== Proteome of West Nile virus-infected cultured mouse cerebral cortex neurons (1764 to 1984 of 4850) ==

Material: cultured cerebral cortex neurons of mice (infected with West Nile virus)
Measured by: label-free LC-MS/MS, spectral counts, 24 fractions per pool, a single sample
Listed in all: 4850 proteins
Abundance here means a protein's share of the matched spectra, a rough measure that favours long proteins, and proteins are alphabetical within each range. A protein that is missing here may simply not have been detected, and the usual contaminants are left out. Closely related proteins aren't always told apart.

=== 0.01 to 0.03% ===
Acadl (Long-chain specific acyl-CoA dehydrogenase, mitochondrial); Acot9 (Acyl-coenzyme A thioesterase 9, mitochondrial); Adk (Adenosine kinase); Ahctf1 (Protein ELYS); Ahdc1 (Transcription factor Gibbin); Akap8 (A-kinase anchor protein 8); Akt3 (RAC-gamma serine/threonine-protein kinase); Aldh1b1 (Aldehyde dehydrogenase X, mitochondrial).
Anapc2 (Anaphase-promoting complex subunit 2); Anxa2 (Annexin A2); Apmap (Adipocyte plasma membrane-associated protein); Arf5 (ADP-ribosylation factor 5); Arfgap1 (ADP-ribosylation factor GTPase-activating protein 1); Arpc5l (Actin-related protein 2/3 complex subunit 5-like protein); Asap2 (Arf-GAP with SH3 domain, ANK repeat and PH domain-containing protein 2); Ascc3 (Activating signal cointegrator 1 complex subunit 3).
Aspscr1 (Tether containing UBX domain for GLUT4); Asrgl1 (Isoaspartyl peptidase/L-asparaginase); Astn1 (Astrotactin-1); Ate1 (Arginyl-tRNA--protein transferase 1); Atp8a1 (Phospholipid-transporting ATPase IA); Bcap31 (B-cell receptor-associated protein 31); Bcat1 (Branched-chain-amino-acid aminotransferase, cytosolic); Bop1 (Ribosome biogenesis protein BOP1).
Brsk2 (Serine/threonine-protein kinase BRSK2); Cadm4 (Cell adhesion molecule 4); Capns1 (Calpain small subunit 1); Caskin1 (Caskin-1); Cdk5 (Cyclin-dependent kinase 5); Chchd6 (MICOS complex subunit Mic25); Chd8 (Chromodomain-helicase-DNA-binding protein 8); Clic1 (Chloride intracellular channel protein 1).
Clta (Clathrin light chain A); Cog7 (Conserved oligomeric Golgi complex subunit 7); Cops7b (COP9 signalosome complex subunit 7b); Cpe (Carboxypeptidase E); Crkl (Crk-like protein); Cryzl1 (Quinone oxidoreductase-like protein 1); Cstf1 (Cleavage stimulation factor subunit 1); Ctdp1 (RNA polymerase II subunit A C-terminal domain phosphatase).
Ctif (CBP80/20-dependent translation initiation factor); Cwc27 (Spliceosome-associated protein CWC27 homolog); Cyb5b (Cytochrome b5 type B); Dapk1 (Death-associated protein kinase 1); Denr (Density-regulated protein); Dnajc6 (Auxilin); Dynlt1 (Dynein light chain Tctex-type 1); Edc3 (Enhancer of mRNA-decapping protein 3).
Elavl4 (ELAV-like protein 4); Eml1 (Echinoderm microtubule-associated protein-like 1); Epha5 (Ephrin type-A receptor 5); Exoc5 (Exocyst complex component 5); Exosc10 (Exosome complex component 10); Fam114a2 (Protein FAM114A2); Fam136a (Protein FAM136A); Fam171a2 (Protein FAM171A2).
Fdft1 (Squalene synthase); Fkbp15 (FK506-binding protein 15); Fmnl2 (Formin-like protein 2); Fry (Protein furry homolog); Fyn (Tyrosine-protein kinase Fyn); Galnt2 (Polypeptide N-acetylgalactosaminyltransferase 2); Gatd3 (Glutamine amidotransferase-like class 1 domain-containing protein 3, mitochondrial); Gclc (Glutamate--cysteine ligase catalytic subunit).
Gda (Guanine deaminase); Git2 (ARF GTPase-activating protein GIT2); Gldc (Glycine dehydrogenase (decarboxylating), mitochondrial); Gmds (GDP-mannose 4,6 dehydratase); Gnl3 (Guanine nucleotide-binding protein-like 3); Golga5 (Golgin subfamily A member 5); Gpt2 (Alanine aminotransferase 2); Grsf1 (G-rich sequence factor 1).
Hdac1 (Histone deacetylase 1); Hibadh (3-hydroxyisobutyrate dehydrogenase, mitochondrial); Hspa13 (Heat shock 70 kDa protein 13); Ilkap (Integrin-linked kinase-associated serine/threonine phosphatase 2C); Ints1 (Integrator complex subunit 1); Irf2bp1 (Interferon regulatory factor 2-binding protein 1); Islr2 (Immunoglobulin superfamily containing leucine-rich repeat protein 2); Ist1 (IST1 homolog).
Jup (Junction plakoglobin); Kdm5b (Lysine-specific demethylase 5B); Khdrbs3 (KH domain-containing, RNA-binding, signal transduction-associated protein 3); Kifbp (KIF-binding protein); Kpna1 (Importin subunit alpha-5); Lamtor1 (Ragulator complex protein LAMTOR1); Larp4b (La-related protein 4B); Lemd3 (Inner nuclear membrane protein Man1).
Lpcat1 (Lysophosphatidylcholine acyltransferase 1); Lsm14b (Protein LSM14 homolog B); Lsm2 (U6 snRNA-associated Sm-like protein LSm2); Lsm4 (U6 snRNA-associated Sm-like protein LSm4); Maged1 (Melanoma-associated antigen D1); Magi1 (Membrane-associated guanylate kinase, WW and PDZ domain-containing protein 1); Map4k5 (Mitogen-activated protein kinase kinase kinase kinase 5); Mbd3 (Methyl-CpG-binding domain protein 3).
Mdc1 (Mediator of DNA damage checkpoint protein 1); Med1 (Mediator of RNA polymerase II transcription subunit 1); Mllt11 (Protein AF1q); Mob4 (MOB-like protein phocein); Morc2a (ATPase MORC2A); Mrpl1 (Large ribosomal subunit protein uL1m); Mrps27 (Small ribosomal subunit protein mS27); Mrps31 (Small ribosomal subunit protein mS31).
Msi1 (RNA-binding protein Musashi homolog 1); Mtap (S-methyl-5'-thioadenosine phosphorylase); Mtch2 (Mitochondrial carrier homolog 2); Myg1 (MYG1 exonuclease); Naa35 (N-alpha-acetyltransferase 35, NatC auxiliary subunit); Naa50 (N-alpha-acetyltransferase 50); Ncor1 (Nuclear receptor corepressor 1); Ndufa12 (NADH dehydrogenase [ubiquinone] 1 alpha subcomplex subunit 12).
Ndufa13 (NADH dehydrogenase [ubiquinone] 1 alpha subcomplex subunit 13); Ndufs8 (NADH dehydrogenase [ubiquinone] iron-sulfur protein 8, mitochondrial); Nefl (Neurofilament light polypeptide); Nfs1 (Cysteine desulfurase); Nmt2 (Glycylpeptide N-tetradecanoyltransferase 2); Nwd2 (NACHT and WD repeat domain-containing protein 2); Osbp (Oxysterol-binding protein 1); Oxsr1 (Serine/threonine-protein kinase OSR1).
Pacsin1 (Protein kinase C and casein kinase substrate in neurons protein 1); Paip1 (Polyadenylate-binding protein-interacting protein 1); Pde12 (2',5'-phosphodiesterase 12); Pea15 (Astrocytic phosphoprotein PEA-15); Pfdn1 (Prefoldin subunit 1); Pfdn6 (Prefoldin subunit 6); Phpt1 (14 kDa phosphohistidine phosphatase); Phyhipl (Phytanoyl-CoA hydroxylase-interacting protein-like).
Pik3ca (Phosphatidylinositol 4,5-bisphosphate 3-kinase catalytic subunit alpha isoform); Pin1 (Peptidyl-prolyl cis-trans isomerase NIMA-interacting 1); Pin4 (Peptidyl-prolyl cis-trans isomerase NIMA-interacting 4); Pip5k1c (Phosphatidylinositol 4-phosphate 5-kinase type-1 gamma); Pkn1 (Serine/threonine-protein kinase N1); Plcl2 (Inactive phospholipase C-like protein 2); Pld3 (5'-3' exonuclease PLD3); Ppig (Peptidyl-prolyl cis-trans isomerase G).
Ppm1e (Protein phosphatase 1E); Ppp2r2d (Serine/threonine-protein phosphatase 2A 55 kDa regulatory subunit B delta isoform); Ppp2r5c (Serine/threonine-protein phosphatase 2A 56 kDa regulatory subunit gamma isoform); Ppp2r5e (Serine/threonine-protein phosphatase 2A 56 kDa regulatory subunit epsilon isoform); Ppp3r1 (Calcineurin subunit B type 1); Ppp4r3a/Ppp4r3b (Serine/threonine-protein phosphatase 4 regulatory subunit 3A); Ppp6r3 (Serine/threonine-protein phosphatase 6 regulatory subunit 3); Prdx4 (Peroxiredoxin-4).
Prex1 (Phosphatidylinositol 3,4,5-trisphosphate-dependent Rac exchanger 1 protein); Prkar1a (cAMP-dependent protein kinase type I-alpha regulatory subunit); Prkca (Protein kinase C alpha type); Prpf38b (Pre-mRNA-splicing factor 38B); Ptcd3 (Small ribosomal subunit protein mS39); Ptprf (Receptor-type tyrosine-protein phosphatase F); Ptrh2 (Peptidyl-tRNA hydrolase 2, mitochondrial); Qrich1 (Transcriptional regulator QRICH1).
Rab11a/Rab11b (Ras-related protein Rab-11A); Rab11b (Ras-related protein Rab-11B); Rap1b (Ras-related protein Rap-1b); Rap2a (Ras-related protein Rap-2a); Rbm12 (RNA-binding protein 12); Ric8a (Chaperone Ric-8A); Ripor1 (Rho family-interacting cell polarization regulator 1); Rnf2 (E3 ubiquitin-protein ligase RING2).
Rpa3 (Replication protein A 14 kDa subunit); Rpap3 (RNA polymerase II-associated protein 3); Rprd1b (Regulation of nuclear pre-mRNA domain-containing protein 1B); Sbno1 (Protein strawberry notch homolog 1); Scaf8 (SR-related and CTD-associated factor 8); Sel1l (Protein sel-1 homolog 1); Senp7 (Sentrin-specific protease 7); Sfr1 (Swi5-dependent recombination DNA repair protein 1 homolog).
Sh3bgrl3 (SH3 domain-binding glutamic acid-rich-like protein 3); Sipa1l2 (Signal-induced proliferation-associated 1-like protein 2); Sirt2 (NAD-dependent protein deacetylase sirtuin-2); Smap (Small acidic protein); Smarcad1 (SWI/SNF-related matrix-associated actin-dependent regulator of chromatin subfamily A containing DEAD/H box 1); Snap29 (Synaptosomal-associated protein 29); Snx12 (Sorting nexin-12); Sorbs1 (Sorbin and SH3 domain-containing protein 1).
Sorbs2 (Sorbin and SH3 domain-containing protein 2); Spcs2 (Signal peptidase complex subunit 2); Sqstm1 (Sequestosome-1); Srprb (Signal recognition particle receptor subunit beta); Ssh2 (Protein phosphatase Slingshot homolog 2); Stag2 (Cohesin subunit SA-2); Stau1 (Double-stranded RNA-binding protein Staufen homolog 1); Stk39 (STE20/SPS1-related proline-alanine-rich protein kinase).
Strn3 (Striatin-3); Sv2a (Synaptic vesicle glycoprotein 2A); Tab1 (TGF-beta-activated kinase 1 and MAP3K7-binding protein 1); Tenm2 (Teneurin-2); Terf2 (Telomeric repeat-binding factor 2); Terf2ip (Telomeric repeat-binding factor 2-interacting protein 1); Thoc5 (THO complex subunit 5 homolog); Timm44 (Mitochondrial import inner membrane translocase subunit TIM44).
Timm50 (Mitochondrial import inner membrane translocase subunit TIM50); Tmx2 (Thioredoxin-related transmembrane protein 2); Trappc11 (Trafficking protein particle complex subunit 11); Ttc5 (Tetratricopeptide repeat protein 5); Twf1 (Twinfilin-1); Twf2 (Twinfilin-2); Ube2i (SUMO-conjugating enzyme UBC9); Ube3c (Ubiquitin-protein ligase E3C).
Usp11 (Ubiquitin carboxyl-terminal hydrolase 11); Usp34 (Ubiquitin carboxyl-terminal hydrolase 34); Usp48 (Ubiquitin carboxyl-terminal hydrolase 48); Vps18 (Vacuolar protein sorting-associated protein 18 homolog); Vps25 (Vacuolar protein-sorting-associated protein 25); Vps36 (Vacuolar protein-sorting-associated protein 36); Wasl (Actin nucleation-promoting factor WASL); Wbp11 (WW domain-binding protein 11).
Wdr12 (Ribosome biogenesis protein WDR12); Wdr13 (WD repeat-containing protein 13); Wdr26 (WD repeat-containing protein 26); Wdr77 (Methylosome protein WDR77); Wtap (Pre-mRNA-splicing regulator WTAP); Xpot (Exportin-T); Xrcc5 (X-ray repair cross-complementing protein 5); Ybx3 (Y-box-binding protein 3).
Zc3h15 (Zinc finger CCCH domain-containing protein 15); Zeb2 (Zinc finger E-box-binding homeobox 2); Zmym3 (Zinc finger MYM-type protein 3); Znf532 (Zinc finger protein 532); Zzef1 (Zinc finger ZZ-type and EF-hand domain-containing protein 1).